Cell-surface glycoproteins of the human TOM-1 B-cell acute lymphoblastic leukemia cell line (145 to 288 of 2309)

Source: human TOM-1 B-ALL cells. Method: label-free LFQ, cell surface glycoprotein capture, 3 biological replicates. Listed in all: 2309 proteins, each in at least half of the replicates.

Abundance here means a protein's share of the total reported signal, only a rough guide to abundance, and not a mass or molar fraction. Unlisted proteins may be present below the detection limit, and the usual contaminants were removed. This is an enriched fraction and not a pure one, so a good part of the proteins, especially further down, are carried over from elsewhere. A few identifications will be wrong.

rank	symbol	name	share (ppm)	annotated in
145	DYNC1H1	Cytoplasmic dynein 1 heavy chain 1	1100	cytoplasm and cytoskeleton
146	MAN1A1	Mannosyl-oligosaccharide 1,2-alpha-mannosidase IA	1100	Golgi
147	UQCRC2	Cytochrome b-c1 complex subunit 2, mitochondrial	1100	mitochondrion
148	RPL21	Large ribosomal subunit protein eL21	1000	cytoplasm and cytosol
149	PARP1	Poly [ADP-ribose] polymerase 1	1000	chromosome and nucleus
150	SEMA4D	Semaphorin-4D	1000	cell membrane
151	HLA-DPA1	HLA class II histocompatibility antigen, DP alpha 1 chain	1000	cell membrane and endoplasmic reticulum
152	VDAC2	Non-selective voltage-gated ion channel VDAC2	990	mitochondrion and membrane
153	P4HB	Protein disulfide-isomerase	960	endoplasmic reticulum and melanosome
154	CDH4	Cadherin-4	950	cell membrane
155	LNPEP	Leucyl-cystinyl aminopeptidase	940	cell membrane and secreted
156	FGFR1	Fibroblast growth factor receptor 1	930	cell membrane and nucleus
157	IMMT	MICOS complex subunit MIC60	910	mitochondrion
158	CD48	CD48 antigen	900	cell membrane and membrane raft
159	SLC44A2	Choline transporter-like protein 2	890	cell membrane and mitochondrion
160	PKM	Pyruvate kinase PKM	880	cytoplasm and nucleus
161	LGALS3BP	Galectin-3-binding protein	870	secreted and extracellular space
162	BTN2A1	Butyrophilin subfamily 2 member A1	870	membrane
163	NUCB2	Nucleobindin-2	860	Golgi and membrane
164	SLC7A1	High affinity cationic amino acid transporter 1	860	cell membrane
165	GAPDH	Glyceraldehyde-3-phosphate dehydrogenase	850	cytoplasm and cytosol
166	PFKL	ATP-dependent 6-phosphofructokinase, liver type	840	cytoplasm
167	GNAI2	Guanine nucleotide-binding protein G(i) subunit alpha-2	830	cytoplasm and cytoskeleton
168	PLXNC1	Plexin-C1	830	membrane
169	SLC39A10	Zinc transporter ZIP10	830	cell membrane and apical cell membrane
170	RAC2	Ras-related C3 botulinum toxin substrate 2	820	cytoplasm
171	EEF2	Elongation factor 2	810	cytoplasm and nucleus
172	ATG9A	Autophagy-related protein 9A	810	preautophagosomal structure membrane and cytoplasmic vesicle
173	RPS16	Small ribosomal subunit protein uS9	810	cytoplasm and nucleus
174	ITGB2	Integrin beta-2	800	cell membrane and membrane raft
175	SLC9A1	Sodium/hydrogen exchanger 1	800	cell membrane and basolateral cell membrane
176	CTNNB1	Catenin beta-1	800	cytoplasm and nucleus
177	SERPINH1	Serpin H1	800	endoplasmic reticulum
178	DNAJB11	DnaJ homolog subfamily B member 11	780	endoplasmic reticulum
179	SLC39A6	Zinc transporter ZIP6	770	cell membrane and cell projection
180	SLC38A2	Sodium-coupled neutral amino acid symporter 2	750	cell membrane
181	EMB	Embigin	750	cell membrane and synapse
182	RPL27A	Large ribosomal subunit protein uL15	740	cytoplasm
183	P2RX7	P2X purinoceptor 7	740	cell membrane
184	RPL19	Large ribosomal subunit protein eL19	740	cytoplasm
185	STT3B	Dolichyl-diphosphooligosaccharide--protein glycosyltransferase subunit STT3B	730	endoplasmic reticulum
186	NPM1	Nucleophosmin	720	nucleus and nucleolus
187	NUMA1	Nuclear mitotic apparatus protein 1	720	nucleus and nucleoplasm
188	FLNA	Filamin-A	720	cytoplasm and cell cortex
189	RPL26	Large ribosomal subunit protein uL24	720	cytoplasm
190	FLNB	Filamin-B	710	cytoplasm and cell cortex
191	NEGR1	Neuronal growth regulator 1	700	cell membrane
192	ERAP1	Endoplasmic reticulum aminopeptidase 1	700	endoplasmic reticulum
193	ECH1	Delta(3,5)-Delta(2,4)-dienoyl-CoA isomerase, mitochondrial	700	mitochondrion and peroxisome
194	NT5E	5'-nucleotidase	700	cell membrane
195	EPRS1	Bifunctional glutamate/proline--tRNA ligase	680	cytoplasm and cytosol
196	ENO1	Alpha-enolase	680	cytoplasm and cell membrane
197	NOMO2/NOMO3	BOS complex subunit NOMO2	670	endoplasmic reticulum
198	EFNB1	Ephrin-B1	670	cell membrane and membrane raft
199	HNRNPM	Heterogeneous nuclear ribonucleoprotein M	660	nucleus and nucleolus
200	IGF2R	Cation-independent mannose-6-phosphate receptor	660	Golgi and endosome membrane
201	ANTXR1	Anthrax toxin receptor 1	660	cell membrane and cell projection
202	RPN2	Dolichyl-diphosphooligosaccharide--protein glycosyltransferase subunit 2	660	endoplasmic reticulum
203	RALGPS2	Ras-specific guanine nucleotide-releasing factor RalGPS2	660	cytoplasm and cell membrane
204	HLA-DPB1	HLA class II histocompatibility antigen, DP beta 1 chain	650	cell membrane and endoplasmic reticulum
205	SEMA4A	Semaphorin-4A	650	cell membrane
206	CD300A	CMRF35-like molecule 8	650	cell membrane
207	IGF1R	Insulin-like growth factor 1 receptor	640	cell membrane
208	ATP5F1B	ATP synthase F(1) complex subunit beta, mitochondrial	640	mitochondrion
209	ADCY6	Adenylate cyclase type 6	640	cell membrane and cell projection
210	RPL7A	Large ribosomal subunit protein eL8	640	cytoplasm
211	LMAN1	Protein ERGIC-53	640	endoplasmic reticulum and Golgi
212	CAD	Multifunctional protein CAD	640	cytoplasm and nucleus
213	RPS26/RPS26P11	Small ribosomal subunit protein eS26	640	cytoplasm and cytosol
214	CORO1A	Coronin-1A	630	cytoplasm and cytoskeleton
215	SCARF1	Scavenger receptor class F member 1	630	membrane
216	FAM234A	Protein FAM234A	630	membrane
217	SLC2A3	Solute carrier family 2, facilitated glucose transporter member 3	630	cell membrane and perikaryon
218	PRDX4	Peroxiredoxin-4	620	cytoplasm and endoplasmic reticulum
219	RPL3	Large ribosomal subunit protein uL3	620	nucleus and nucleolus
220	PFN1	Profilin-1	620	cytoplasm and cytoskeleton
221	RPS24	Small ribosomal subunit protein eS24	610	cytoplasm and nucleus
222	ENG	Endoglin	610	cell membrane
223	IFI16	Gamma-interferon-inducible protein 16	610	nucleus and cytoplasm
224	CALR	Calreticulin	610	endoplasmic reticulum and cytoplasm
225	JUP	Junction plakoglobin	610	cell junction and adherens junction
226	ESAM	Endothelial cell-selective adhesion molecule	610	cell junction and adherens junction
227	CLTC	Clathrin heavy chain 1	590	cytoplasmic vesicle membrane and membrane
228	ATP5F1C	ATP synthase F(1) complex subunit gamma, mitochondrial	590	mitochondrion
229	SLC20A1	Sodium-dependent phosphate transporter 1	590	cell membrane
230	CTNNA1	Catenin alpha-1	570	cytoplasm and cytoskeleton
231	GOT2	Aspartate aminotransferase, mitochondrial	570	mitochondrion and cell membrane
232	LBR	Delta(14)-sterol reductase LBR	570	nucleus and endoplasmic reticulum
233	LRPPRC	Leucine-rich PPR motif-containing protein, mitochondrial	570	mitochondrion and nucleus
234	KIRREL1	Kin of IRRE-like protein 1	560	cell membrane
235	HSP90AA1	Heat shock protein HSP 90-alpha	560	nucleus and cytoplasm
236	SLC16A1	Monocarboxylate transporter 1	560	cell membrane and basolateral cell membrane
237	SLC38A1	Sodium-coupled neutral amino acid symporter 1	560	cell membrane
238	SLC39A14	Metal cation symporter ZIP14	550	cell membrane and apical cell membrane
239	RACK1	Small ribosomal subunit protein RACK1	550	cell membrane and cytoplasm
240	CAV1	Caveolin-1	540	Golgi and cell membrane
241	CFL1	Cofilin-1	540	nucleus and cytoplasm
242	HNRNPH1	Heterogeneous nuclear ribonucleoprotein H	530	nucleus and nucleoplasm
243	CXCR4	C-X-C chemokine receptor type 4	530	cell membrane and cell junction
244	USP34	Ubiquitin carboxyl-terminal hydrolase 34	530	
245	NNT	NAD(P) transhydrogenase, mitochondrial	530	mitochondrion
246	MYH10	Myosin-10	530	cell projection and lamellipodium
247	RPS8	Small ribosomal subunit protein eS8	520	cytoplasm and membrane
248	IL1RAP	Interleukin-1 receptor accessory protein	520	cell membrane and secreted
249	CAND1	Cullin-associated NEDD8-dissociated protein 1	520	cytoplasm and nucleus
250	SLC25A5	ADP/ATP translocase 2	520	mitochondrion and membrane
251	SLC29A1	Equilibrative nucleoside transporter 1	510	basolateral cell membrane and apical cell membrane
252	ABCD3	ATP-binding cassette sub-family D member 3	510	peroxisome
253	H2AC20/H2AC18/H2AC14/…	Histone H2A type 2-C	510	nucleus and chromosome
254	ANTXR2	Anthrax toxin receptor 2	510	cell membrane and endoplasmic reticulum
255	PRDX3	Thioredoxin-dependent peroxide reductase, mitochondrial	510	mitochondrion and cytoplasm
256	PTPN6	Tyrosine-protein phosphatase non-receptor type 6	510	cytoplasm and nucleus
257	CNNM4	Metal transporter CNNM4	500	cell membrane
258	SMARCA5	SWI/SNF-related matrix-associated actin-dependent regulator of chromatin subfamily A member 5	500	nucleus and chromosome
259	ADGRE2	Adhesion G protein-coupled receptor E2	500	cell membrane and cell projection
260	RPLP0/RPLP0P6	Large ribosomal subunit protein uL10	500	nucleus and cytoplasm
261	TMEM94	Transmembrane protein 94	500	endoplasmic reticulum
262	TRIM28	Transcription intermediary factor 1-beta	500	nucleus
263	MRC2	C-type mannose receptor 2	500	membrane
264	UBA1	Ubiquitin-like modifier-activating enzyme 1	500	cytoplasm and mitochondrion
265	LRRC8A	Volume-regulated anion channel subunit LRRC8A	490	cell membrane and lysosome
266	NOP56	Nucleolar protein 56	490	nucleus and nucleolus
267	PDIA6	Protein disulfide-isomerase A6	490	endoplasmic reticulum and cell membrane
268	BTN3A3	Butyrophilin subfamily 3 member A3	490	cell membrane
269	VDAC3	Non-selective voltage-gated ion channel VDAC3	480	mitochondrion and membrane
270	RPL7	Large ribosomal subunit protein uL30	480	cytoplasm
271	PTPN11	Tyrosine-protein phosphatase non-receptor type 11	480	cytoplasm and nucleus
272	DPEP1	Dipeptidase 1	480	apical cell membrane and cell projection
273	CHD4	Chromodomain-helicase-DNA-binding protein 4	470	nucleus and cytoplasm
274	SLC25A3	Solute carrier family 25 member 3	470	mitochondrion
275	RPLP2	Large ribosomal subunit protein P2	460	
276	ADAM17	Disintegrin and metalloproteinase domain-containing protein 17	460	cell membrane
277	HLA-E	HLA class I histocompatibility antigen, alpha chain E	460	cell membrane and Golgi
278	LAMP1	Lysosome-associated membrane glycoprotein 1	460	lysosome and endosome membrane
279	CD46	Membrane cofactor protein	460	cytoplasmic vesicle and secretory vesicle
280	IL3RA	Interleukin-3 receptor subunit alpha	460	cell membrane
281	HP1BP3	Heterochromatin protein 1-binding protein 3	460	nucleus and chromosome
282	DDOST	Dolichyl-diphosphooligosaccharide--protein glycosyltransferase 48 kDa subunit	460	endoplasmic reticulum
283	MDH2	Malate dehydrogenase, mitochondrial	450	mitochondrion
284	SF3B1	Splicing factor 3B subunit 1	440	nucleus
285	GALNT7	N-acetylgalactosaminyltransferase 7	440	Golgi
286	PPIA	Peptidyl-prolyl cis-trans isomerase A	440	cytoplasm and secreted
287	SPINT1	Kunitz-type protease inhibitor 1	440	secreted and cytoplasm
288	LMAN2	Vesicular integral-membrane protein VIP36	440	endoplasmic reticulum and Golgi